CELE_Y71H10B.1 Cytosolic purine 5'-nucleotidase in Caenorhabditis elegans

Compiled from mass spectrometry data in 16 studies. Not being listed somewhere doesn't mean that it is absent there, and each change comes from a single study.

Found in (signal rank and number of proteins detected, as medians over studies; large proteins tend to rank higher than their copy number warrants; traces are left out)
• young adult	no. 520 of 5200 (2 studies, 420 to 610)
• intestine	no. 360 of 2100 (1 study)
• whole body	no. 660 of 4900 (4 studies, 400 to 1000)
• whole animal	no. 630 of 4100 (2 studies, 590 to 680)
• whole organism	no. 710 of 3800 (3 studies, 630 to 800)
• larva	no. 760 of 3300 (1 study)
• gonad	no. 800 of 2500 (1 study)
• adult worm	no. 720 of 2100 (1 study)
• dauer larva	no. 1200 of 3100 (1 study)

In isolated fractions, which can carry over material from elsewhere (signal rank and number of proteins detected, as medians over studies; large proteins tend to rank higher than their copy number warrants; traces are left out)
• whole-animal lysate, soluble fraction	no. 770 of 4000 (1 study)

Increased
• L3 larvae (exiting dauer) vs dauer larvae — whole daf-2(e1370) mutant Caenorhabditis elegans larvae — 2.4× (n=3)
• added Sip1 vs no added chaperone — insoluble fraction of lysate from non-synchronized hsp-17 deletion Caenorhabditis elegans heated at 37 °C — 2.6× (n=4)

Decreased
• adult day 10 vs adult day 1 — single whole adult Caenorhabditis elegans worms — 2.3× (n=10)
• adult day 10 vs adult day 5 — single whole adult Caenorhabditis elegans worms — 2.1× (n=10)
• UV-B (60 mJ/cm2, 6 h) vs mock treatment — whole L1 larvae of Caenorhabditis elegans lin-52(n771) mutants — 1.5× (n=5)
• day 5 vs day 1 of adulthood, wild type — whole adult C. elegans worms — 1.6× (n=4)
• day 15 vs day 1 of adulthood, wild type — whole adult C. elegans worms — 2.4× (n=4)
• ncl-1 RNAi vs control RNAi at adult day 2 — whole adult Caenorhabditis elegans worms fed E. coli HT115 — 1.8× (n=5)
• adult day 12 vs adult day 2, both control RNAi — whole adult Caenorhabditis elegans worms fed E. coli HT115 — 2.3× (n=5)

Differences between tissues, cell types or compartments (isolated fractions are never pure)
• gonad vs intestine, single-worm tissue — Caenorhabditis elegans — 4× lower (n=6)
• gonad vs intestine, tissue pooled from five worms — Caenorhabditis elegans — 2.9× lower (n=4)